Title: Danio rerio Laminin, beta 1a (lamb1a)

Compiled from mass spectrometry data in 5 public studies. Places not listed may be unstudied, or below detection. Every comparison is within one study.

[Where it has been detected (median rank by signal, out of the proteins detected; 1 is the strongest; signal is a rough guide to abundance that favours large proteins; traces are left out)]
* gastrointestinal tract; #300 of 1700 (1 study)
* larval trunk; #1400 of 5700 (1 study)
* larva; #1200 of 3700 (2 studies, 850 to 1500)
* ventricle; #2100 of 5000 (1 study)
* atrium; #3200 of 5300 (1 study)